## Plasmodium falciparum PF3D7_1234500 (Uncharacterized protein)

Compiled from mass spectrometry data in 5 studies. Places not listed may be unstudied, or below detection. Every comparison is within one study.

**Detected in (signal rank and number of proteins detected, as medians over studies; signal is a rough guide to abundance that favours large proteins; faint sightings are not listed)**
stage V gametocytes — #770 of 2300 (1 study)
gametocytes — #1100 of 4300 (1 study)
cultured cells — #1100 of 3800 (2 studies, 980 to 1300)
asexual blood stage (Plasmodium falciparum with Homo sapiens) — #1500 of 5900 (1 study)
cultured cells (Plasmodium falciparum with Homo sapiens) — #1200 of 2500 (1 study)